# Protein content of unstimulated immortalized mouse bone marrow-derived macrophages (rows 1–347 of 3472)

Immortalized macrophages derived from mouse bone marrow were kept in standard high-glucose DMEM with serum for 24 hours, without added ketoacids or tumour-conditioned medium. They are the untreated reference in a study of how branched-chain ketoacids, which cancer cells release when they break down leucine, isoleucine and valine, shift macrophage polarization and metabolism. The line is routinely grown with L929-conditioned medium, a source of the macrophage growth factor M-CSF.

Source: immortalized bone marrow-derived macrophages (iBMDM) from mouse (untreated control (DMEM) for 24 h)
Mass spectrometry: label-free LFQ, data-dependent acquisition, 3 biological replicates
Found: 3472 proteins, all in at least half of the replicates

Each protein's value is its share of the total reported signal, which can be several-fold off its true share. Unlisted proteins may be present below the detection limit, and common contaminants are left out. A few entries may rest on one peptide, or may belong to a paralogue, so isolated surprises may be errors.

symbol	accession	protein	share (%)
H2bc1	P70696	Histone H2B type 1-A	5.7
Hist2h2aa1	Q6GSS7	Histone H2A type 2-A	2.6
Actb	P60710	Actin, cytoplasmic 1	2.6
H3c2	P84228	Histone H3.2	2.4
Pkm	P52480	Pyruvate kinase PKM	1.2
H4c1	P62806	Histone H4	1.2
H1-3	P43277	Histone H1.3	1.2
Vim	P20152	Vimentin	1.1
Aldoa	P05064	Fructose-bisphosphate aldolase A	1
H1-2	P15864	Histone H1.2	0.98
Ppia	P17742	Peptidyl-prolyl cis-trans isomerase A	0.96
Pfn1	P62962	Profilin-1	0.93
Eef1a1	P10126	Elongation factor 1-alpha 1	0.84
Prdx1	P35700	Peroxiredoxin-1	0.81
Prdx4	O08807	Peroxiredoxin-4	0.8
Gapdh	P16858	Glyceraldehyde-3-phosphate dehydrogenase	0.79
H1-4	P43274	Histone H1.4	0.69
Cfl1	P18760	Cofilin-1	0.68
Cse1l	Q9ERK4	Exportin-2	0.66
Rpl26	P61255	Large ribosomal subunit protein uL24	0.64
Lgals3	P16110	Galectin-3	0.63
S100a4	P07091	Protein S100-A4	0.63
Hist1h2af	Q8CGP5	Histone H2A type 1-F	0.55
Cstb	Q62426	Cystatin-B	0.54
Pgk1	P09411	Phosphoglycerate kinase 1	0.53
Ptma	P26350	Prothymosin alpha	0.52
Capg	P24452	Macrophage-capping protein	0.48
Fabp5	Q05816	Fatty acid-binding protein 5	0.47
Eno1	P17182	Alpha-enolase	0.45
Hspa8	P63017	Heat shock cognate 71 kDa protein	0.43
Fth1	P09528	Ferritin heavy chain	0.43
Pgam1	Q9DBJ1	Phosphoglycerate mutase 1	0.43
Tmsb4x	P20065	Thymosin beta-4	0.42
Lcp1	Q61233	Plastin-2	0.4
Rps20	P60867	Small ribosomal subunit protein uS10	0.4
Gpnmb	Q99P91	Transmembrane glycoprotein NMB	0.4
Ran	P62827	GTP-binding nuclear protein Ran	0.39
Grn	P28798	Progranulin	0.36
Tpi1	P17751	Triosephosphate isomerase	0.36
Hnrnpa2b1	O88569	Heterogeneous nuclear ribonucleoproteins A2/B1	0.35
Anxa2	P07356	Annexin A2	0.35
Tagln2	Q9WVA4	Transgelin-2	0.34
Ctsd	P18242	Cathepsin D	0.33
Prdx5	P99029	Peroxiredoxin-5, mitochondrial	0.33
Hspa5	P20029	Endoplasmic reticulum chaperone BiP	0.32
Msn	P26041	Moesin	0.32
Tubb4b	P68372	Tubulin beta-4B chain	0.32
Rpl14	Q9CR57	Large ribosomal subunit protein eL14	0.31
Mif	P34884	Macrophage migration inhibitory factor	0.31
Rpl11	Q9CXW4	Large ribosomal subunit protein uL5	0.3
Nme2	Q01768	Nucleoside diphosphate kinase B	0.3
Lgals1	P16045	Galectin-1	0.3
H1-5	P43276	Histone H1.5	0.3
Tpm3-rs7	D3Z2H9	Tropomyosin 3, related sequence 7	0.3
Arhgdia	Q99PT1	Rho GDP-dissociation inhibitor 1	0.29
Rps11	P62281	Small ribosomal subunit protein uS17	0.29
Rpl7a	P12970	Large ribosomal subunit protein eL8	0.28
Hspe1	Q64433	10 kDa heat shock protein, mitochondrial	0.28
Gm3550	W4VSN7	60S ribosomal protein L29	0.28
Hint1	P70349	Adenosine 5'-monophosphoramidase HINT1	0.28
Rps19	Q9CZX8	Small ribosomal subunit protein eS19	0.28
Calr	P14211	Calreticulin	0.27
Rpl32	P62911	Large ribosomal subunit protein eL32	0.27
Rps6	P62754	Small ribosomal subunit protein eS6	0.27
Rps29	P62274	Small ribosomal subunit protein uS14	0.27
Arpc5	Q9CPW4	Actin-related protein 2/3 complex subunit 5	0.27
Sh3bgrl3	Q91VW3	SH3 domain-binding glutamic acid-rich-like protein 3	0.26
Hspd1	P63038	60 kDa heat shock protein, mitochondrial	0.26
Rplp1	P47955	Large ribosomal subunit protein P1	0.26
Actr3	Q99JY9	Actin-related protein 3	0.25
Hnrnpa1	P49312	Heterogeneous nuclear ribonucleoprotein A1	0.25
Rpl13	P47963	Large ribosomal subunit protein eL13	0.25
Pdia3	P27773	Protein disulfide-isomerase A3	0.25
Rps18	P62270	Small ribosomal subunit protein uS13	0.25
Rpl8	P62918	Large ribosomal subunit protein uL2	0.25
Rpl19	P84099	Large ribosomal subunit protein eL19	0.25
Rpl22	P67984	Large ribosomal subunit protein eL22	0.24
Ctsb	P10605	Cathepsin B	0.24
Rps2	P25444	Small ribosomal subunit protein uS5	0.24
Rpl27a	P14115	Large ribosomal subunit protein uL15	0.23
Rpl24	Q8BP67	Large ribosomal subunit protein eL24	0.22
Rps3a	P97351	Small ribosomal subunit protein eS1	0.22
Rpl4	Q9D8E6	Large ribosomal subunit protein uL4	0.22
Rpl35a	O55142	Large ribosomal subunit protein eL33	0.21
Ctsa	P16675	Lysosomal protective protein	0.21
Npm1	Q61937	Nucleophosmin	0.21
Rps8	P62242	Small ribosomal subunit protein eS8	0.21
Atp5f1a	Q03265	ATP synthase F(1) complex subunit alpha, mitochondrial	0.21
Ncl	P09405	Nucleolin	0.21
Rps25	P62852	Small ribosomal subunit protein eS25	0.21
Tubb5	P99024	Tubulin beta-5 chain	0.21
Vdac2	Q60930	Non-selective voltage-gated ion channel VDAC2	0.21
Rps27a	P62983	Ubiquitin-ribosomal protein eS31 fusion protein	0.21
Ywhag	P61982	14-3-3 protein gamma	0.2
Cd68	P31996	Macrosialin	0.2
Hnrnpk	P61979	Heterogeneous nuclear ribonucleoprotein K	0.2
Myl6	Q60605	Myosin light polypeptide 6	0.2
Rpl6	P47911	Large ribosomal subunit protein eL6	0.2
Hspa9	P38647	Stress-70 protein, mitochondrial	0.2
Rpl3	P27659	Large ribosomal subunit protein uL3	0.19
Tmsb10	Q6ZWY8	Thymosin beta-10	0.19
Rpl35	Q6ZWV7	Large ribosomal subunit protein uL29	0.19
Mdh2	P08249	Malate dehydrogenase, mitochondrial	0.19
Eef2	P58252	Elongation factor 2	0.19
Tkt	P40142	Transketolase	0.19
Rps7	P62082	Small ribosomal subunit protein eS7	0.18
Rpl28	P41105	Large ribosomal subunit protein eL28	0.18
Clic1	Q9Z1Q5	Chloride intracellular channel protein 1	0.18
Rps12	P63323	Small ribosomal subunit protein eS12	0.18
Gpi	P06745	Glucose-6-phosphate isomerase	0.18
Rpl10	Q6ZWV3	Large ribosomal subunit protein uL16	0.18
Rps14	P62264	Small ribosomal subunit protein uS11	0.18
Rpl30	P62889	Large ribosomal subunit protein eL30	0.17
Rpl7	P14148	Large ribosomal subunit protein uL30	0.17
Anxa1	P10107	Annexin A1	0.17
Cap1	P40124	Adenylyl cyclase-associated protein 1	0.17
Rpl17	Q9CPR4	Large ribosomal subunit protein uL22	0.17
Blvrb	Q923D2	Flavin reductase (NADPH)	0.17
Dpysl2	O08553	Dihydropyrimidinase-related protein 2	0.17
Ctsz	Q9WUU7	Cathepsin Z	0.16
Atp5f1b	P56480	ATP synthase F(1) complex catalytic subunit beta, mitochondrial	0.16
Rpl12	P35979	Large ribosomal subunit protein uL11	0.16
Hnrnpa3	Q8BG05	Heterogeneous nuclear ribonucleoprotein A3	0.16
Rpl38	Q9JJI8	Large ribosomal subunit protein eL38	0.16
Taldo1	Q93092	Transaldolase	0.16
Coro1a	O89053	Coronin-1A	0.16
Hnrnpu	Q8VEK3	Heterogeneous nuclear ribonucleoprotein U	0.16
Tuba1c	P68373	Tubulin alpha-1C chain	0.16
Eif5a	P63242	Eukaryotic translation initiation factor 5A-1	0.15
Hsp90ab1	P11499	Heat shock protein HSP 90-beta	0.15
Erh	P84089	Enhancer of rudimentary homolog	0.15
Hmgb1	P63158	High mobility group protein B1	0.15
Hnrnpc	Q9Z204	Heterogeneous nuclear ribonucleoproteins C1/C2	0.15
Eef1d	P57776	Elongation factor 1-delta	0.15
Rps16	P14131	Small ribosomal subunit protein uS9	0.15
Stmn1	P54227	Stathmin	0.15
Actg1	P63260	Actin, cytoplasmic 2	0.14
Ywhah	P68510	14-3-3 protein eta	0.14
Hsp90b1	P08113	Endoplasmin	0.14
Rpl18	P35980	Large ribosomal subunit protein eL18	0.14
Rpl27	P61358	Large ribosomal subunit protein eL27	0.14
Rpl18a	P62717	Large ribosomal subunit protein eL20	0.14
Dbi	P31786	Acyl-CoA-binding protein	0.14
Rnpep	Q8VCT3	Aminopeptidase B	0.14
Atox1	O08997	Copper transport protein ATOX1	0.13
Actr2	P61161	Actin-related protein 2	0.13
Ywhae	P62259	14-3-3 protein epsilon	0.13
Rps23	P62267	Small ribosomal subunit protein uS12	0.13
Vcp	Q01853	Transitional endoplasmic reticulum ATPase	0.13
Hnrnpd	Q60668	Heterogeneous nuclear ribonucleoprotein D0	0.13
Rpl23a	P62751	Large ribosomal subunit protein uL23	0.13
Rpl13a	P19253	Large ribosomal subunit protein uL13	0.13
Vdac1	Q60932	Non-selective voltage-gated ion channel VDAC1	0.13
Rps17	P63276	Small ribosomal subunit protein eS17	0.13
Glrx	Q9QUH0	Glutaredoxin-1	0.13
Rps21	Q9CQR2	Small ribosomal subunit protein eS21	0.13
Mdh1	P14152	Malate dehydrogenase, cytoplasmic	0.13
Myh9	Q8VDD5	Myosin-9	0.13
Rps26	P62855	Small ribosomal subunit protein eS26	0.13
Atp6v1e1	P50518	V-type proton ATPase subunit E 1	0.12
Txn	P10639	Thioredoxin	0.12
Psap	Q61207	Prosaposin	0.12
Ahnak	E9Q616	AHNAK nucleoprotein (desmoyokin)	0.12
Akr1a1	Q9JII6	Aldo-keto reductase family 1 member A1	0.12
Park7	Q99LX0	Parkinson disease protein 7 homolog	0.12
Rps4x	P62702	Small ribosomal subunit protein eS4	0.12
Cndp2	Q9D1A2	Cytosolic non-specific dipeptidase	0.12
Ldha	P06151	L-lactate dehydrogenase A chain	0.12
Efhd2	Q9D8Y0	EF-hand domain-containing protein D2	0.12
Lmna	P48678	Prelamin-A/C	0.12
Prdx2	Q61171	Peroxiredoxin-2	0.11
Cox5a	P12787	Cytochrome c oxidase subunit 5A, mitochondrial	0.11
Aprt	P08030	Adenine phosphoribosyltransferase	0.11
Srsf3	P84104	Serine/arginine-rich splicing factor 3	0.11
Arhgdib	Q61599	Rho GDP-dissociation inhibitor 2	0.11
Ftl1	P29391	Ferritin light chain 1	0.11
Fkbp1a	P26883	Peptidyl-prolyl cis-trans isomerase FKBP1A	0.11
Ywhaz	P63101	14-3-3 protein zeta/delta	0.11
Arpc1b	Q9WV32	Actin-related protein 2/3 complex subunit 1B	0.11
Flna	Q8BTM8	Filamin-A	0.11
Anxa4	P97429	Annexin A4	0.1
Rpsa	P14206	Small ribosomal subunit protein uS2	0.1
Rpl23	P62830	Large ribosomal subunit protein uL14	0.1
H2az2	Q3THW5	Histone H2A.V	0.1
Pgd	Q9DCD0	6-phosphogluconate dehydrogenase, decarboxylating	0.1
Rpl34	Q9D1R9	Large ribosomal subunit protein eL34	0.1
Rps3	P62908	Small ribosomal subunit protein uS3	0.1
Eef1b	O70251	Elongation factor 1-beta	0.1
Wdr1	O88342	WD repeat-containing protein 1	0.1
Esd	Q9R0P3	S-formylglutathione hydrolase	0.099
Vat1	Q62465	Synaptic vesicle membrane protein VAT-1 homolog	0.099
Atp6v1g1	Q9CR51	V-type proton ATPase subunit G 1	0.098
Pdia6	Q922R8	Protein disulfide-isomerase A6	0.097
Rpl31	P62900	Large ribosomal subunit protein eL31	0.097
H1-1	P43275	Histone H1.1	0.096
Sod1	P08228	Superoxide dismutase [Cu-Zn]	0.096
Rpl37a	P61514	Large ribosomal subunit protein eL43	0.095
Slc25a5	P51881	ADP/ATP translocase 2	0.095
P4hb	P09103	Protein disulfide-isomerase	0.095
Hnrnpab	Q99020	Heterogeneous nuclear ribonucleoprotein A/B	0.094
Rpl21	O09167	Large ribosomal subunit protein eL21	0.094
Acta1	P68134	Actin, alpha skeletal muscle	0.094
Rps9	Q6ZWN5	Small ribosomal subunit protein uS4	0.094
Rps28	P62858	Small ribosomal subunit protein eS28	0.094
Eif4a1	P60843	Eukaryotic initiation factor 4A-I	0.094
Ckb	Q04447	Creatine kinase B-type	0.093
Pa2g4	P50580	Proliferation-associated protein 2G4	0.093
Hnrnpm	Q9D0E1	Heterogeneous nuclear ribonucleoprotein M	0.093
Atp5po	Q9DB20	ATP synthase peripheral stalk subunit OSCP, mitochondrial	0.091
Rps15a	P62245	Small ribosomal subunit protein uS8	0.091
Glud1	P26443	Glutamate dehydrogenase 1, mitochondrial	0.091
Ptpn6	P29351	Tyrosine-protein phosphatase non-receptor type 6	0.089
Pdia4	P08003	Protein disulfide-isomerase A4	0.088
Eif3i	Q9QZD9	Eukaryotic translation initiation factor 3 subunit I	0.087
Tpm3	P21107	Tropomyosin alpha-3 chain	0.087
Ybx1	P62960	Y-box-binding protein 1	0.087
Tln1	P26039	Talin-1	0.086
Aldh2	P47738	Aldehyde dehydrogenase, mitochondrial	0.086
Sod2	P09671	Superoxide dismutase [Mn], mitochondrial	0.086
Rpl36a	P83882	Large ribosomal subunit protein eL42	0.085
Rps5	P97461	Small ribosomal subunit protein uS7	0.084
Idh1	O88844	Isocitrate dehydrogenase [NADP] cytoplasmic	0.084
Lasp1	Q61792	LIM and SH3 domain protein 1	0.083
Hs6st2	Q80UW0	Heparan-sulfate 6-O-sulfotransferase 2	0.081
Ostf1	Q62422	Osteoclast-stimulating factor 1	0.08
Atp5f1e	P56382	ATP synthase F(1) complex subunit epsilon, mitochondrial	0.08
Rngtt	O55236	mRNA-capping enzyme	0.08
Pabpc1	P29341	Polyadenylate-binding protein 1	0.08
Atp5if1	O35143	ATPase inhibitor, mitochondrial	0.079
Snx5	Q9D8U8	Sorting nexin-5	0.078
Ctss	O70370	Cathepsin S	0.078
St13	Q99L47	Hsc70-interacting protein	0.078
Cnbp	P53996	CCHC-type zinc finger nucleic acid binding protein	0.077
Rps10	P63325	Small ribosomal subunit protein eS10	0.076
Psme1	P97371	Proteasome activator complex subunit 1	0.075
Rpl15	Q9CZM2	Large ribosomal subunit protein eL15	0.075
Lgals3bp	Q07797	Galectin-3-binding protein	0.075
Cox6c	Q9CPQ1	Cytochrome c oxidase subunit 6C	0.074
Stambpl1	Q76N33	AMSH-like protease	0.074
Bcl7b	Q921K9	B-cell CLL/lymphoma 7 protein family member B	0.074
Rps13	P62301	Small ribosomal subunit protein uS15	0.073
Ptges3	Q9R0Q7	Prostaglandin E synthase 3	0.073
Rps15	P62843	Small ribosomal subunit protein uS19	0.073
Snx2	Q9CWK8	Sorting nexin-2	0.072
Hmgb2	P30681	High mobility group protein B2	0.072
Fabp4	P04117	Fatty acid-binding protein, adipocyte	0.071
Zbtb7a	O88939	Zinc finger and BTB domain-containing protein 7A	0.071
Atp5pd	Q9DCX2	ATP synthase peripheral stalk subunit d, mitochondrial	0.071
Txnl1	Q8CDN6	Thioredoxin-like protein 1	0.071
Prdx6	O08709	Peroxiredoxin-6	0.071
Sh3bgrl	Q9JJU8	Adapter Sh3bgrl	0.07
Rap1b	Q99JI6	Ras-related protein Rap-1b	0.07
Stip1	Q60864	Stress-induced-phosphoprotein 1	0.069
Rpl36	P47964	Large ribosomal subunit protein eL36	0.069
Nap1l1	P28656	Nucleosome assembly protein 1-like 1	0.068
Atp5me	Q06185	ATP synthase F(0) complex subunit e, mitochondrial	0.068
Hcls1	P49710	Hematopoietic lineage cell-specific protein	0.067
Arpc4	P59999	Actin-related protein 2/3 complex subunit 4	0.067
Pgls	Q9CQ60	6-phosphogluconolactonase	0.067
Clta	O08585	Clathrin light chain A	0.067
Anxa5	P48036	Annexin A5	0.066
Txndc17	Q9CQM5	Thioredoxin domain-containing protein 17	0.065
Phgdh	Q61753	D-3-phosphoglycerate dehydrogenase	0.065
Cox6b1	P56391	Cytochrome c oxidase subunit 6B1	0.064
Coro1b	Q9WUM3	Coronin-1B	0.064
Ppib	P24369	Peptidyl-prolyl cis-trans isomerase B	0.064
Etfa	Q99LC5	Electron transfer flavoprotein subunit alpha, mitochondrial	0.064
Rpl9	P51410	Large ribosomal subunit protein uL6	0.064
Erp29	P57759	Endoplasmic reticulum resident protein 29	0.063
Naca	P70670	Nascent polypeptide-associated complex subunit alpha, muscle-specific form	0.063
Rhoa	Q9QUI0	Transforming protein RhoA	0.063
Gsn	P13020	Gelsolin	0.063
Coro1c	Q9WUM4	Coronin-1C	0.062
Rpl39	P62892	Large ribosomal subunit protein eL39	0.062
Aco2	Q99KI0	Aconitate hydratase, mitochondrial	0.062
Ddx5	Q61656	Probable ATP-dependent RNA helicase DDX5	0.062
Ranbp1	P34022	Ran-specific GTPase-activating protein	0.062
Rbm3	O89086	RNA-binding protein 3	0.061
Cycs	P62897	Cytochrome c, somatic	0.061
Tuba1b	P05213	Tubulin alpha-1B chain	0.061
Sfpq	Q8VIJ6	Splicing factor, proline- and glutamine-rich	0.061
Ube2v1	Q9CZY3	Ubiquitin-conjugating enzyme E2 variant 1	0.06
Elavl1	P70372	ELAV-like protein 1	0.06
Nono	Q99K48	Non-POU domain-containing octamer-binding protein	0.06
Set	Q9EQU5	Protein SET	0.06
Rhog	P84096	Rho-related GTP-binding protein RhoG	0.059
Tpd52	Q62393	Tumor protein D52	0.059
Rbmxl1	Q91VM5	RNA binding motif protein, X-linked-like-1	0.059
Psma1	Q9R1P4	Proteasome subunit alpha type-1	0.059
Dab2	P98078	Disabled homolog 2	0.059
Tpm4	Q6IRU2	Tropomyosin alpha-4 chain	0.058
Ddx46	Q569Z5	Probable ATP-dependent RNA helicase DDX46	0.058
Cd44	P15379	CD44 antigen	0.058
Iqgap1	Q9JKF1	Ras GTPase-activating-like protein IQGAP1	0.058
Pcna	P17918	Proliferating cell nuclear antigen	0.058
Capza1	P47753	F-actin-capping protein subunit alpha-1	0.058
Eef1g	Q9D8N0	Elongation factor 1-gamma	0.058
Rpl10a	P53026	Large ribosomal subunit protein uL1	0.057
Rpl5	P47962	Large ribosomal subunit protein uL18	0.057
Hnrnpf	Q9Z2X1	Heterogeneous nuclear ribonucleoprotein F	0.056
Syncrip	Q7TMK9	Heterogeneous nuclear ribonucleoprotein Q	0.056
Rac2	Q05144	Ras-related C3 botulinum toxin substrate 2	0.056
Macroh2a1	Q9QZQ8	Core histone macro-H2A.1	0.055
Sdhb	Q9CQA3	Succinate dehydrogenase [ubiquinone] iron-sulfur subunit, mitochondrial	0.055
Atp5mf	P56135	ATP synthase F(0) complex subunit f, mitochondrial	0.055
Pcbp1	P60335	Poly(rC)-binding protein 1	0.054
Ndufa4	Q62425	Cytochrome c oxidase subunit NDUFA4	0.053
Acaa1a	Q921H8	3-ketoacyl-CoA thiolase A, peroxisomal	0.053
Vapa	Q9WV55	Vesicle-associated membrane protein-associated protein A	0.053
Rnh1	Q91VI7	Ribonuclease inhibitor	0.053
Srsf5	O35326	Serine/arginine-rich splicing factor 5	0.052
Cct8	P42932	T-complex protein 1 subunit theta	0.052
Fyb1	O35601	FYN-binding protein 1	0.052
Ube2l3	P68037	Ubiquitin-conjugating enzyme E2 L3	0.052
Rps27l	Q6ZWY3	Small ribosomal subunit protein eS27-like	0.052
Enpp4	Q8BTJ4	Bis(5'-adenosyl)-triphosphatase enpp4	0.051
Cat	P24270	Catalase	0.051
Atp6v1b2	P62814	V-type proton ATPase subunit B, brain isoform	0.051
Rplp2	P99027	Large ribosomal subunit protein P2	0.051
Etfb	Q9DCW4	Electron transfer flavoprotein subunit beta	0.05
Srsf7	Q8BL97	Serine/arginine-rich splicing factor 7	0.05
U2af2	P26369	Splicing factor U2AF 65 kDa subunit	0.05
Psma6	Q9QUM9	Proteasome subunit alpha type-6	0.05
Gns	Q8BFR4	N-acetylglucosamine-6-sulfatase	0.05
Atp1b3	P97370	Sodium/potassium-transporting ATPase subunit beta-3	0.05
Cct6a	P80317	T-complex protein 1 subunit zeta	0.05
Cox5b	P19536	Cytochrome c oxidase subunit 5B, mitochondrial	0.05
Jpt1	P97825	Jupiter microtubule associated homolog 1	0.05
Cacybp	Q9CXW3	Calcyclin-binding protein	0.049
Mtpn	P62774	Myotrophin	0.049
Akr1b1	P45376	Aldo-keto reductase family 1 member B1	0.049
Gnai2	P08752	Guanine nucleotide-binding protein G(i) subunit alpha-2	0.048
Khdrbs1	Q60749	KH domain-containing, RNA-binding, signal transduction-associated protein 1	0.048
Anxa3	O35639	Annexin A3	0.048
Tbca	P48428	Tubulin-specific chaperone A	0.048
Alyref	O08583	THO complex subunit 4	0.048
Plec	Q9QXS1	Plectin	0.047
Lmnb2	P21619	Lamin-B2	0.047
Rin3	P59729	Ras and Rab interactor 3	0.047
Psma5	Q9Z2U1	Proteasome subunit alpha type-5	0.046
Hnrnpl	Q8R081	Heterogeneous nuclear ribonucleoprotein L	0.046
Cotl1	Q9CQI6	Coactosin-like protein	0.046
Capzb	P47757	F-actin-capping protein subunit beta	0.045
Cbx3	P23198	Chromobox protein homolog 3	0.045
Dld	O08749	Dihydrolipoyl dehydrogenase, mitochondrial	0.045
Psma7	Q9Z2U0	Proteasome subunit alpha type-7	0.045
Purb	O35295	Transcriptional regulator protein Pur-beta	0.045

Besides histones, actin and glycolytic enzymes such as pyruvate kinase, aldolase and GAPDH, the top of the list carries typical macrophage and myeloid proteins, including galectin-3, macrophage-capping protein, plastin-2, GPNMB, progranulin, cathepsin D and MIF. The strong histone signal reflects whole-cell lysis in guanidinium buffer. These are immortalized cells, so their profile may differ from that of primary bone marrow-derived macrophages, and the three replicates are separate cultures of one cell line rather than cells from different mice.